== Putative adhesion G protein-coupled receptor F2P (ADGRF2P) in Homo sapiens [Q8IZF7] ==

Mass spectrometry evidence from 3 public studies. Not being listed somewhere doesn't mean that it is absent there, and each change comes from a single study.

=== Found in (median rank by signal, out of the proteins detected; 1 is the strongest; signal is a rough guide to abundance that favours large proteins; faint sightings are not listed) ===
- decidua; #330 of 1900 (1 study)
- urinary bladder; #920 of 1600 (1 study)
- chorionic villi; #980 of 1500 (1 study)

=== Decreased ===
- urothelial bladder cancer tissue from patients | stage T2-T3 grade 3 vs stage Ta grade 1 tumours | 1.8x (n=6)